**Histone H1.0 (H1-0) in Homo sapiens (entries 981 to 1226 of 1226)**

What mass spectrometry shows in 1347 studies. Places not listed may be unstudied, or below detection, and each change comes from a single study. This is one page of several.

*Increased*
human Ff-I01 iPSCs differentiated into hepatocyte-like cells in 2D culture | day 11 of differentiation vs day 0 iPSCs | 16x (n=3); this study has 3 more such comparisons
human jejunal enteroids derived from adult stem cells | apical-out suspension culture vs Matrigel culture, both in differentiation medium for 6 days | 2.5x (n=4)
human Jurkat T cells | activation for 18 h vs unstimulated | 2.4x (n=3)
human K029A melanoma cells | chronic BRAF-inhibitor resistant vs parental, both DMSO-treated | 12x (n=3)
immortalized human KM155C25 skeletal muscle satellite cells | differentiation day 1 (24 h) vs proliferating myoblasts (day -1) | 1.6x (n=3)
immortalized human KM155C25 skeletal muscle satellite cells | differentiation day 2 (48 h) vs proliferating myoblasts (day -1) | 2.6x (n=3)
immortalized human KM155C25 skeletal muscle satellite cells | differentiation day 3 (72 h) vs proliferating myoblasts (day -1) | 2.3x (n=3)
immortalized human KM155C25 skeletal muscle satellite cells | differentiation day 4 (96 h) vs proliferating myoblasts (day -1) | 2.3x (n=3)
human LNCaP cells grown in charcoal-stripped serum medium | 10 nM R1881 vs ethanol vehicle | 2.4x (n=3)
human LNCaP cells | compound T (48 h) vs DMSO | 2.2x (n=3)
human LUHMES cells differentiated towards neurons in culture | day 15 of differentiation vs day 0, wild type | 19x (n=3)
FACS-sorted green-labelled human M1B26 cells (transformed MCF10A derivative) vs FACS-sorted red-labelled human MCF10A breast epithelial cells | transformed M1B26 cells vs MCF10A cells | 1.5x (n=5)
soluble nuclear fraction of human MB135 myoblasts with inducible PABPN1 Ala16 | doxycycline-induced expanded PABPN1 (Ala16) vs vehicle | 1.7x (n=3)
human MCF10A cells | TGF-β1 (10 days) vs untreated | 1.6x (n=2)
FACS-sorted red-labelled human MCF10A breast epithelial cells | coculture with M1B26 cells (bulk red cells) vs MCF10A cells alone | 1.8x (n=5)
human MCF-7 breast cancer cells FACS-sorted from 3D spheroids | co-culture with neural progenitor cells vs spheroids alone | 2.2x (n=4)
human MCF7 breast cancer cells | long-term estrogen-deprived (LTED) vs parental, both serum-starved and unstimulated | 1.8x (n=3)
human MCF7 breast cancer cells | long-term estrogen-deprived (LTED) cells in their own estrogen-free medium vs parental cells in normal medium | 1.6x (n=3)
human MDA-MB-231 breast cancer cells vs human MCF-10A breast epithelial cells | MDA-MB-231 triple-negative breast cancer cells vs non-tumorigenic MCF-10A cells | 2.5x (n=9)
human MIA PaCa-2 pancreatic cancer cells | JPH203 vs untreated | 1.4x (n=3)
human MOLM-14 acute myeloid leukemia cells | 100 nM crenolanib vs DMSO control | 2.4x (n=3)
human MOLM-14 acute myeloid leukemia cells | crenolanib plus HPI-1 combination vs DMSO control | 2.3x (n=3)
human iPSC-derived patterned motor neurons | differentiation time point 10 vs time point 1 | 3.1x (n=2)
primary human myotubes differentiated in culture from skeletal muscle myoblasts in serum-free medium | day 10 vs day 1 of differentiation, without IGF1 | 2.1x (n=4)
primary human myotubes differentiated in culture from skeletal muscle myoblasts in serum-free medium | day 10 vs day 1 of differentiation, with IGF1 | 1.6x (n=4)
human NB1 neuroblastoma cells | ALKAL2 with lorlatinib vs ALKAL2 alone, 24 h | 1.3x (n=2)
human NCI-H1944 lung adenocarcinoma cells | IFN-γ (48 h) vs no IFN-γ, both with negative control siRNA | 2.1x (n=3)
human NCI-H1944 lung adenocarcinoma cells | IFN-γ (48 h) vs no IFN-γ, both with PTP4A1 siRNA | 2.3x (n=3)
human pancreatic ductal adenocarcinoma cells | JWJ-01-306 (3 days) vs DMSO | 2x (n=3)
human PaTu-8902 pancreatic cancer cells | 500 nM brequinar (7 days) vs DMSO | 1.3x (n=3)
human PaTu-8902 pancreatic cancer cells | 5 uM brequinar (7 days) vs DMSO | 1.9x (n=3)
human PC3 prostate cancer cells vs human RWPE-1 benign prostate epithelial cells | PC3 prostate cancer cells vs benign RWPE-1 cells, both in MEM | 3.6x (n=3)
bioprinted 3D vascularized placenta barrier tissue models made from primary human trophoblasts and stroma cells | late-stage vs early-stage model | 2x (n=3)
human prostate cancer cell line clones edited with CRISPR-Cas9 | METTL1 knockout vs control | 1.9x (n=8)
human ReNcell neural stem cells differentiated into neurons | day 8 vs day 0 of neuronal induction, 2D culture | 3x (n=2)
human ReNcell neural stem cells differentiated into neurons | day 18 vs day 0 of neuronal induction, 2D culture | 2.8x (n=2)
human ReNcell neural stem cells differentiated into neurons | day 3 vs day 0 of neuronal induction, 3D culture | 2.5x (n=2)
human ReNcell neural stem cells differentiated into neurons | day 8 vs day 0 of neuronal induction, 3D culture | 3.3x (n=2)
in vitro differentiated human SGBS adipocytes | 10 µM TBBPA vs DMSO (8 days) | 2.7x (n=4)
human SH-SY5Y neuroblastoma cells | retinoic acid (7 days) vs vehicle | 2.1x (n=3)
human SH-SY5Y neuroblastoma cells | differentiated vs undifferentiated, wild type | 3.1x (n=3)
human SKOV3-IP1 ovarian cancer cells | 500 nM decitabine vs untreated | 17x (n=3)
formalin-fixed paraffin-embedded soft tissue sarcoma tumours from patients | synovial sarcoma vs undifferentiated pleomorphic sarcoma | 3x (n=8)
3D aggregates of human embryonic stem cell-derived cardiomyocytes (H9 line), 60 days old | sham-irradiated cultures at 7 days vs 1 day | 2.3x (n=5)
human pluripotent stem cells differentiating into cerebral organoids | 4 days vs 0 min of differentiation | 2.7x (n=4)
human pluripotent stem cells differentiating into cerebral organoids | 8 days vs 0 min of differentiation | 3.8x (n=4)
human SU-DHL-6 diffuse large B cell lymphoma cells | EZH2 inhibitor vs DMSO | 2x (n=4)
human SU-DHL-6 diffuse large B cell lymphoma cells | DOT1L inhibitor plus EZH2 inhibitor vs DMSO | 2.6x (n=4)
human SW620 colorectal adenocarcinoma cells vs human SW480 colorectal adenocarcinoma cells | SW620 vs SW480 cells | 1.8x (n=3)
intact dorsal forebrain-enriched telencephalic organoids grown from human H9 embryonic stem cells | day 60 vs day 40 | 1.4x (n=3)
laser-microdissected grey matter of temporal cortex from human post-mortem brain | semantic dementia vs non-demented controls | 2.6x (n=22)
post-mortem middle temporal lobe grey matter from human donors | early-onset Alzheimer's disease vs age-matched cognitively unimpaired younger controls | 1.6x (n=11)
undifferentiated human THP-1 monocytic cells | 20 nm ammonium gold nanoparticles (15 µg/mL, 24 h) vs untreated | 2.2x (n=3)
human THP-1 cells | Semliki Forest virus infection vs mock | 2.1x (n=4)
serum-free conditioned medium from PMA-differentiated human THP-1 macrophages | M1 polarisation (IFN-γ and LPS) vs unpolarised M0 | 3.3x (n=3)
PMA-differentiated human THP-1 macrophages vs human THP-1 cells | PMA-differentiated M0 macrophages vs undifferentiated THP-1 monocytes | 1.8x (n=3)
chromatin fraction of human U2OS cells | H2O2 (20 min) vs untreated | 1.8x (n=4)
chromatin fraction of human U2OS cells | H2O2 (60 min) vs untreated | 2.6x (n=4)
human U937 promonocytic cells | DON vs untreated | 1.9x (n=3)
human U937 promonocytic cells | DON plus prostratin vs untreated | 1.9x (n=3)
human WaGa Merkel cell carcinoma cells | TA shRNA knockdown vs no knockdown, both with doxycycline for 9 days | 1.8x (n=3)
human WaGa Merkel cell carcinoma cells | TA shRNA knockdown vs wild type (10 days) | 2.1x (n=3)
human WERI-RB1 retinoblastoma cells | etoposide-resistant WERI-ETOR vs parental WERI-RB1 | 1.8x (n=5)

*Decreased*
human 22Rv1 prostate cancer cells | long-term zinc treatment vs untreated | 1.5x (n=3)
human A375 melanoma cells | auranofin vs untreated control | 1.6x (n=3)
human A375 melanoma cells | gemcitabine (20 nM, 24 h) vs untreated | 1.6x (n=3)
human A375 melanoma cells | CR-1-31-B (10 nM, 36 h) vs DMSO | 1.5x (n=4)
human A549 lung carcinoma cells | PRDX6 knockdown vs control siRNA | 1.5x (n=3)
adrenal gland tissue from children | adrenocortical tumour vs normal adrenal tissue | 3.3x (n=32)
ascending colon biopsies from pediatric patients | Crohn's disease affected area vs control | 1.6x (n=32)
primary B cells isolated from human peripheral blood and cultured | EBV infection (4 days) vs uninfected | 5.6x (n=3)
primary B cells isolated from human peripheral blood and cultured | EBV infection (7 days) vs uninfected | 6.6x (n=3)
primary B cells isolated from human peripheral blood and cultured | EBV infection (14 days) vs uninfected | 6x (n=3)
primary B cells isolated from human peripheral blood and cultured | EBV infection (28 days) vs uninfected | 2.8x (n=3)
engineered cardiac microtissues from human embryonic stem cell-derived cardiomyocytes and fibroblasts | hESC-macrophage engraftment vs no macrophages, day 3 | 1.9x (n=7)
colon tissue from colorectal cancer patients | colorectal cancer tumor vs adjacent normal tissue | 1.8x (n=45)
colorectal carcinoma tissue vs colorectal adenoma tissue | colorectal cancer vs adenoma | 1.6x (n=30)
cultured human cells | covalent PIN1 inhibitor CL41 vs DMSO | 1.7x (n=2)
cultured human cells | covalent PIN1 inhibitor CL71 vs DMSO | 1.5x (n=2)
human neural stem cells differentiated in culture for 14 days vs human neural stem cells in culture | 14 days of differentiation (PBS) vs undifferentiated | 2.1x (n=3)
human neocortex-derived neuroepithelial stem cell cultures | 120 days of differentiation vs undifferentiated stem cells | 1.9x (n=2)
adipocytes differentiated in culture from stromal vascular fraction cells of human subcutaneous adipose tissue | rosiglitazone vs solvent control | 1.6x (n=7)
human DU145 prostate cancer cells | menadione vs untreated | 1.7x (n=4)
laser-microdissected epithelial cells from human fallopian tube lesions and high-grade serous carcinoma | invasive carcinoma vs FOXJ1-negative epithelium | 2.9x (n=6)
human HCC827 lung adenocarcinoma cells | gefitinib-resistant HCC827/GR vs parental HCC827 | 2x (n=3)
human HCT116 colorectal cancer cells | BRG1 knockout after 8 months vs early time point | 1.6x (n=2)
human HCT116 colorectal carcinoma cells | auranofin vs untreated control | 1.8x (n=3)
human HEK293T cells | MLN4924 (2 µM, 24 h) vs DMSO | 2x (n=3)
human HEK293T cells | NDUFS2 knockout vs wild type | 1.6x (n=3)
human HEK293T cells | MLN4924 vs DMSO in complete medium | 1.6x (n=4)
human HEK293T cells | MLN4924 vs DMSO in cysteine-free medium | 1.7x (n=4)
lysosomes purified from human HEK293T cells | LYSET knockout vs wild type | 2.2x (n=3)
immature hepatocytes (day 16 of differentiation) derived from human embryonic stem cells | HNF4A DNA-binding domain deletion vs wild type, at day 16 | 1.7x (n=4)
human Hs578T breast cancer cells | CD44 siRNA knockdown vs control | 1.5x (n=3)
human HT-1080 cells | PSTK knockout vs wild type | 2.6x (n=5)
human HT-1080 cells | PSTK knockout vs wild type, both treated with BSO | 2.3x (n=5)
human Huh7 hepatoma cells | MERS-CoV infection (24 h) vs mock | 1.4x (n=3)
human Huh7 hepatoma cells | SARS-CoV infection (24 h) vs mock | 4.3x (n=3)
human Huh7 hepatoma cells | SARS-CoV infection (48 h) vs mock | 4.1x (n=3)
NP-40-insoluble fraction of human IMR90 lung fibroblasts | replicative senescent vs proliferative | 1.7x (n=4)
NP-40-insoluble fraction of human IMR90 lung fibroblasts | replicative senescent vs proliferative, both ATP-supplemented | 1.6x (n=4)
total lysate of human IMR90 lung fibroblasts | replicative senescent vs proliferative | 1.7x (n=4)
human IMR90 lung fibroblasts | replicative senescent vs proliferative cells | 1.6x (n=4)
human IMR90 lung fibroblasts | replicative senescence vs proliferative cells | 1.9x (n=4)
human induced pluripotent stem cells 201B7 vs human dermal fibroblasts HDF1388 in culture | iPSC 201B7 vs parental dermal fibroblasts | 1.6x (n=3)
laser-microdissected inner epidermis (excluding stratum corneum) of human skin biopsies | lesional vs non-lesional skin of psoriasis patients | 2.3x (n=8)
laser-microdissected inner epidermis (excluding stratum corneum) of human skin biopsies | lesional psoriasis skin vs healthy control skin | 2.2x (n=8)
human induced pluripotent stem cells differentiated into keratinocytes in culture | passage 0 vs day 17 of differentiation | 2.4x (n=5)
human JeKo-1 mantle cell lymphoma cells with CRISPR activation | RNF19B activation vs non-targeting control, both after CTL019 CAR-T cells | 2.2x (n=3)
kidney organoids differentiated from human induced pluripotent stem cells | day 34 vs day 22 of differentiation | 1.7x (n=3)
liver tissue of hepatocellular carcinoma patients | hepatocellular carcinoma tumor vs matched adjacent non-tumor tissue | 3.8x (n=8)
human LNCaP prostate cancer cells grown as 3D organoids in matrix | apalutamide-resistant vs parental | 2.8x (n=4)
airway cells laser-microdissected from human lung tissue sections | fibrotic honeycomb airways vs non-fibrotic control airways | 3x (n=6)
airway cells laser-microdissected from human lung tissue sections | fibrotic honeycomb airways vs fibrotic uninvolved airways | 2x (n=10)
early-stage non-small cell lung cancer tumours | squamous cell carcinoma vs adenocarcinoma | 1.3x (n=32)
monocyte-derived myeloid cells from healthy human blood donors vs monocytes from healthy human blood donors | M1 macrophages vs monocytes | 4.1x (n=3)
monocyte-derived myeloid cells from healthy human blood donors vs monocytes from healthy human blood donors | M2 macrophages vs monocytes | 3.6x (n=3)
human MCF-7 breast cancer cells | FGF2 (24 h) vs control | 2.5x (n=3)
human MCF7 breast cancer cells | tamoxifen-resistant (TAMR) vs parental, both serum-starved and unstimulated | 1.6x (n=3)
human MDA-MB-231 breast cancer cells | palbociclib (7 days) vs DMSO, in serum-containing medium | 4.6x (n=2)
human MDA-MB-231 breast cancer cells | palbociclib (7 days) vs DMSO, serum-free medium for the last 24 h | 4.2x (n=3)
human MDA-MB-231 breast cancer cells | Melbourne Medium vs conventional DMEM, both in 2D culture | 2.1x (n=4)
human MDA-MB-231 breast cancer cells | actinomycin D (18 h) vs untreated | 1.7x (n=5)
human MDA-MB-231 triple-negative breast cancer cells | TR-57 (150 nM, 48 h) vs DMSO vehicle | 1.5x (n=11)
human MDA-MB-231 triple-negative breast cancer cells | radioresistant vs parental (radiosensitive) | 1.9x (n=3)
WHO grade I meningioma tumour tissue from patients | formalin-fixed paraffin-embedded vs fresh frozen preservation | 3.3x (n=8)
human MRC-5 lung fibroblast cells | baicalein vs control, both stimulated with TGF-β1 | 2.1x (n=3)
monocyte-derived myeloid cells from healthy human blood donors | CAF-induced MDSC vs immature dendritic cells | 1.7x (n=3)
neural progenitor cells differentiated from human induced pluripotent stem cells vs human induced pluripotent stem cells | neural progenitor cells vs pluripotent stem cells | quantified only in iPSC (n=6)
formalin-fixed paraffin-embedded pancreas tissue from people | acinar cell carcinoma vs normal | 2.3x (n=9)
neurons differentiated from human pluripotent stem cells | fragile X syndrome vs control | 2.4x (n=4)
human induced pluripotent stem cell-derived retinal pigment epithelium monolayers | 48 h after enzymatic dissociation vs undissociated monolayer | 1.6x (n=3)
in vitro differentiated human SGBS adipocytes | 10 µM TBBPS vs DMSO (4 days) | 2x (n=4)
human SH-SY5Y neuroblastoma cells | heterozygous USP7 knockout vs wild type, undifferentiated | 1.5x (n=3)
skin biopsies of human volunteers and psoriasis patients | lesional vs normally looking skin of psoriasis patients | 2.5x (n=5)
full-thickness skin biopsies from leg wounds of healthy older adults | 2 days after wounding vs 1 day after wounding | 2x (n=14)
full-thickness skin biopsies from leg wounds of healthy older adults | 7 days after wounding vs 1 day after wounding | 2.5x (n=14)
human SUM159 breast cancer cells | MZ1-resistant vs parental | 2.6x (n=4)
human SW620 colorectal adenocarcinoma cells | Pladienolide B (1.5 nM, 48 h) vs untreated | 1.4x (n=3)
human wild-type THP-1 cells | PMA (24 h) vs untreated | 1.8x (n=4)
human U251 glioblastoma cells | 10 µM ALGERNON (72 h) vs untreated | 2.1x (n=3)
human WI-38 fibroblast cells | aging vs control | 2.7x
human WPMY-1 prostate stromal cells | miR-141 overexpression vs scrambled control | quantified only in Scrambled control (n=3)

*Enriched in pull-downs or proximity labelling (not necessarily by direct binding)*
anti-HA pull-downs from human A549 cells expressing HA-tagged viral proteins | HA-SARS-CoV-2 N pull-down vs control pull-down | 4.3x (n=4)
anti-V5 pull-downs from human A549 cells expressing doxycycline-induced V5-tagged proteins | V5-ATXN1 pull-down vs V5-EGFP pull-down, both after IFNα | quantified only in ATXN1 IFN (n=2)
StcE E447D mucin pull-downs from human Capan-2 pancreatic cancer cell lysate vs human Capan-2 pancreatic cancer cell lysate | StcE E447D pull-down vs unenriched lysate | 15x (n=3)
GFP pull-downs from chromatin-enriched fractions of human cells | GFP-ELOF1 pull-down vs GFP alone, untreated | 18x (n=4)
GFP pull-downs from chromatin-enriched fractions of human cells | GFP-ELOF1 pull-down vs GFP alone, after UV | 79x (n=4)
GFP pull-downs from chromatin-enriched fractions of human cells | mutant GFP-ELOF1 pull-down vs GFP alone, untreated | 41x (n=4)
GFP pull-downs from chromatin-enriched fractions of human cells | mutant GFP-ELOF1 pull-down vs GFP alone, after UV | 320x (n=4)
EdU-labelled chromatin pull-downs from human cultured cells | 1 µM EdU vs no EdU | 3.1x (n=3)
EdU-labelled chromatin pull-downs from human cultured cells | 50 µM EdU vs no EdU | 2.7x (n=3)
EdU-labelled chromatin pull-downs from human cultured cells | 10 µM EdU vs no EdU | 2.8x (n=3)
RNA pull-downs from nuclear extract of human cultured cells | modified AMANZI A RNA pull-down vs sense control RNA pull-down | 2.1x (n=3)
RNA pull-downs from nuclear extract of human cultured cells | unmodified AMANZI A RNA pull-down vs sense control RNA pull-down | 2.1x (n=3)
engineered vascular tissues (fibrin-based 3D hydrogels) from primary human aortic smooth muscle cells, deglycosylated | guanidine-extracted ECM-enriched fraction vs tissue lysis buffer soluble fraction | 14x (n=7)
streptavidin pull-downs of BioID-labelled proteins from human Flp-In T-REx 293 cells | UXT BioID vs EGFP BioID, with FBS | quantified only in UXT FBS (n=3)
streptavidin pull-downs of BioID-labelled proteins from human Flp-In T-REx 293 cells | UXT BioID vs EGFP BioID, starvation | quantified only in UXT starved (n=3)
streptavidin BioID pull-downs from human HEK293 T-REx Flp-In cells | BirA*-CAPAM pull-down vs NLS-BirA* | 2.2x (n=3)
streptavidin BioID pull-downs from human HEK293 T-REx Flp-In cells | METTL3-BirA* (C-terminal) pull-down vs NLS-BirA* | 2.4x (n=4)
streptavidin BioID pull-downs from human HEK293 T-REx Flp-In cells | BirA*-METTL3 (N-terminal) pull-down vs NLS-BirA* | 2.3x (n=4)
anti-GFP pull-downs from human HCT116 cells | GFP-Arx1 pull-down vs untagged control | 3.8x (n=3)
anti-GFP pull-downs from human HCT116 cells | TSR1-GFP pull-down vs untagged control | 2.1x (n=3)
nascent DNA iPOND pull-downs from human HCT116 cells | EdU-biotin nascent DNA pull-down vs no biotin-azide control | quantified only in untreated (n=3)
streptavidin pull-downs from human HEK293 cells | EHMT2-BirA*Flag pull-down vs BirA*Flag alone | 3.2x (n=3)
streptavidin-bead pull-downs from human HEK293T cell lysate | nucleosome pull-down vs empty beads | 46x (n=3)
streptavidin-bead pull-downs from human HEK293T cell lysate | chromatosome (unmodified H1.2) pull-down vs empty beads | 46x (n=3)
immunoprecipitates from human HEK293T cells | anti-GFP vs anti-IgG pull-down, cells expressing mRFP-Q74 and GFP-SPP | quantified only in anti-GFP, Q74+SPP (n=3)
anti-FLAG pull-downs from human HEK293T cells | FLAG-SpCas9 wild type pull-down vs FLAG empty vector | quantified only in Cas9 WT (n=3)
anti-MPO immunoprecipitates from nuclei of human umbilical vein endothelial cells (HUVEC) | anti-MPO pull-down after 1 ug/ml MPO for 8 h vs anti-MPO pull-down from untreated cells | 2.7x (n=3)
affinity purifications from immortalized normal human astrocytes | PPP1CB-ALK pull-down vs empty vector pull-down | 2.4x (n=3)
anti-GATA4 pull-downs from nuclear extracts of human iPSC-derived cardiac progenitors | anti-GATA4 pull-down from wild-type vs GATA4-knockout cells | 3.1x (n=3)
human L3.6pl pancreatic cancer cells | 3D spheroids (tumor-initiating cell enriched) vs 2D culture | 1.7x (n=2)
human L3.6sl pancreatic cancer cells | 3D spheroids (tumor-initiating cell enriched) vs 2D culture | 1.8x (n=2)
RIME pull-downs from human MCF7 cells | anti-ER pull-down vs rabbit IgG, both DMSO-treated | 3.1x (n=4)
human Group 3 medulloblastoma cells | NDP52 IP vs control IP, both irradiated | 3.5x (n=3)
streptavidin bead pull-downs from human ovarian cancer epithelial cell lysate | vA-202 lncRNA pull-down vs beads-only control | quantified only in vA-202 RNA (n=3)
StcE E447D mucin pull-downs from human OVCAR-3 ovarian cancer cell lysate vs human OVCAR-3 ovarian cancer cell lysate | StcE E447D pull-down vs unenriched lysate | 12x (n=3)
primary high-grade serous ovarian cancer cells derived from patient ascites and cultured ex vivo | 3D spheres enriched for cancer stem cells vs adherent 2D culture | 2.5x (n=10)
StcE E447D mucin pull-downs from human SK-BR-3 breast cancer cell lysate vs human SK-BR-3 breast cancer cell lysate | StcE E447D pull-down vs unenriched lysate | 180x (n=3)
anti-EdU/streptavidin pull-downs of repaired chromatin from hTert-immortalised human skin fibroblasts | UVC-irradiated EdU-labelled vs non-irradiated EdU-labelled | 4.3x (n=3)
anti-EdU/streptavidin pull-downs of repaired chromatin from hTert-immortalised human skin fibroblasts | UVC-irradiated EdU-labelled vs UVC-irradiated unlabelled | 5.1x (n=3)
pull-downs from nuclear and chromatin lysates of human THP-1 cells | CDK11 pull-down vs rabbit IgG, DMSO-treated cells | 3x (n=3)
pull-downs from nuclear and chromatin lysates of human THP-1 cells | CDK11 pull-down vs rabbit IgG, OTS964-treated cells | 2.1x (n=3)
Ni-NTA pull-downs of RNF4-TULIP2 constructs from human U2OS cells | RNF4-TULIP2 pull-down vs RNF4-TULIP2-ΔGG pull-down | 3.4x (n=2)
anti-GFP pull-downs from human U2OS (FRT) cells expressing GFP-tagged proteins | PARP1-GFP pull-down vs GFP alone, unirradiated | 5.1x (n=4)
EdU-labelled nascent chromatin captured by iPOC from human U2OS cells | EdU-labelled nascent chromatin capture vs no-EdU control | 9.4x (n=6)
anti-RPA70 immunoprecipitates from FACS-sorted G1-phase human U-2 OS FUCCI cells vs anti-IgG control immunoprecipitates from FACS-sorted G1-phase human U-2 OS FUCCI cells | RPA70 pull-down vs IgG control | 2.1x (n=4)
pull-downs from lysates of BRCA1-corrected human UWB1.289 ovarian cancer cells | MXP probe pull-down vs DMSO beads | quantified only in Corrected MXP (n=2)
pull-downs from lysates of BRCA1-corrected human UWB1.289 ovarian cancer cells | MXP probe pull-down vs negative-control probe MXP-NC | quantified only in Corrected MXP (n=2)

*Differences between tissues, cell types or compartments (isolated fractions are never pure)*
Homo sapiens | primary adipocytes vs stromal vascular fraction | 7.2x lower (n=7)
guanidine-HCl extracts of thoracic aortic aneurysm tissue from patients | heparin cation exchange peak vs protein extract | 5x higher (n=4)
Homo sapiens blood plasma | extracellular vesicles vs neat plasma | 9.3x higher (n=2, technical repeats)
extracellular vesicles isolated by density gradient from postmortem brain tissue of individuals with Alzheimer's disease | density fraction 4 (endo-lysosomal-enriched EVs) vs fraction 1 (plasma membrane-enriched EVs) | 1.7x lower (n=8)
extracellular vesicles isolated by density gradient from postmortem brain tissue of individuals with Alzheimer's disease | density fraction 8 vs fraction 1 | 3x lower (n=5)
FACS-sorted T cell populations from peripheral blood of healthy adult volunteers | MAIT cells vs non-MAIT CD3+ T cells | 8.3x lower (n=3)
Homo sapiens CD4+ T cells | nucleus vs cytosol, resting cells | 26x higher (n=3)
Homo sapiens | CD8+ T cells vs B cells | quantified only in CD8 T cells (n=4)
Homo sapiens cultured cells | nucleus vs cytoplasm in mock-infected cells | quantified only in mock nucleus (n=4)
Homo sapiens | embryonic stem cells vs foreskin fibroblasts | 1.8x higher (n=3)
Homo sapiens | fibroblasts vs embryonic stem cells | 6.1x higher (n=3)
Homo sapiens | fibroblasts vs iPSCs | 3.6x higher (n=3)
Homo sapiens | foreskin fibroblasts vs HS980 embryonic stem cells | 1.4x higher (n=3)
Homo sapiens foreskin fibroblasts | nuclear vs cytoplasmic fraction, mock-infected | 310x higher (n=3)
Homo sapiens | tumor cell regions vs cancer-associated fibroblast regions | 2.6x lower (n=3)
Homo sapiens plasma membrane | HBMEC/ciB vs hCMEC/D3 plasma membrane | 4.4x lower (n=3)
Homo sapiens | immortalized HCMEC/D3 cells vs primary HBMVEC | 2.8x higher (n=3)
Homo sapiens | HCT116 vs HCT15 cells, both with BSA vehicle | 5.9x higher (n=6)
Homo sapiens HEK293F cells | nuclear fraction vs cytoplasmic fraction | 45x higher (n=4)
human HEK293T cells expressing cleavable epitope-tagged REEP5 | microsomes vs cell lysate | 5.9x higher (n=3)
Homo sapiens | hepatic stellate cells vs hepatocytes | 17x lower (n=3)
Homo sapiens | HepG2 cells vs PH5CH hepatocytes | 4.1x higher (n=3)
Homo sapiens | HLE cells vs PH5CH hepatocytes | 6.3x lower (n=3)
Homo sapiens | HT-29 cells vs iPSCs | 7.8x higher (n=3)
Homo sapiens | hiPS cells vs HEK293 cells, both carrying inducible KRAB-dCas9 | 4.9x higher (n=3)
Homo sapiens | KURAMOCHI vs OVSAHO cells | 2.4x higher (n=6)
Homo sapiens | KURAMOCHI vs NIHOVCAR3 cells | 1.5x lower (n=6)
Homo sapiens | KURAMOCHI vs CAOV3 cells | 2.1x lower (n=6)
Homo sapiens | liver sinusoidal endothelial cells vs hepatocytes | 11x lower (n=3)
laser-microdissected formalin-fixed paraffin-embedded lung sections from people with idiopathic pulmonary fibrosis | blood vessels vs alveoli | 1.9x higher (n=3)
Homo sapiens | MCF-7 vs HEK293 cells | 3.2x higher (n=3)
extracellular vesicles from human MDA-MB-231 breast cancer cells | MoVes vs small EVs | 19x lower (n=3)
human neural stem cells | nucleus vs whole cell input | 2.8x higher (n=4)
human neural stem cells | nucleus vs cytosol | 5.7x higher (n=4)
Homo sapiens | hSYN1::dTomato+ neurons vs SOX2::EGFP+ progenitors at day 40 | 1.5x higher (n=3)
Homo sapiens | hSYN1::dTomato+ neurons vs SOX2::EGFP+ progenitors at day 120 | 1.6x higher (n=3)
Homo sapiens | ductal organoids vs exocrine tissue | 3.6x lower (n=2)
Homo sapiens | regulatory T cells vs conventional CD4+ T cells | 4.4x lower (n=3)
Homo sapiens | RKO cells vs iPSCs | 2.7x higher (n=3)
formalin-fixed paraffin-embedded mid-gestation human fetal brain tissue (14-16 gestational weeks) | spinal cord vs cerebral cortex | 4.4x lower (n=6)
Homo sapiens | subacromial bursa vs supraspinatus tendon | 3x higher (n=7)
human SW480 colorectal cancer cells | small extracellular vesicles vs cell lysate | quantified only in SW480 lysate (n=3)
human SW480 colorectal cancer cells | small membrane-bound remnants vs cell lysate | 20x higher (n=3)
human SW620 colorectal cancer cells | small membrane-bound remnants vs cell lysate | quantified only in SW620 lysate (n=3)
Homo sapiens | whole adipose tissue vs stromal vascular fraction | 2.9x lower (n=7)
laser-microdissected formalin-fixed post-mortem human brain tissue | white matter vs cortex in control brain | 2.6x higher (n=3)

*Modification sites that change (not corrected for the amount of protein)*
K132 acetylation (P07305): human JJN3 multiple myeloma cells | KANSL2 knockout vs wild type | 1.4x lower (n=4)
S5 phosphorylation (P07305): human OVCAR5 ovarian cancer cells | cisplatin for 24 h vs untreated, V5-CT45 cells | quantified only in CT45 untreated (n=4)
S5 phosphorylation (P07305): human PANC-1 pancreatic carcinoma cells | vvDD-IL2 vaccinia virus infection vs mock | 1.6x higher (n=4)
S5 phosphorylation (P07305): human SW-480 colorectal adenocarcinoma cells | LB-100 (4 µM, 12 h) vs untreated | 2.5x higher (n=4)
S92 phosphorylation (P07305): human OVCAR5 ovarian cancer cells | cisplatin for 24 h vs untreated, V5-CT45 cells | 1.6x lower (n=4)
T153 phosphorylation (P07305): human NCI-H358 lung cancer cells | MRTX1257 (24 h) vs DMSO | 2.9x lower (n=4)
T153 phosphorylation (P07305): human PANC-1 pancreatic carcinoma cells | vvDD-IL2 vaccinia virus infection vs mock | 2.2x lower (n=4)
T153 phosphorylation (P07305): human PC3 prostate cancer cells | 10 µM KBU2046 (4 h) vs vehicle | 3.5x lower (n=3)
T2 phosphorylation (P07305): human skin-derived mast cells cultured from skin | SCF (30 min) vs untreated | 1.8x lower (n=3)
T2 phosphorylation (P07305): human skin-derived mast cells cultured from foreskin tissue | SCF (30 min) vs untreated | 1.8x lower (n=3)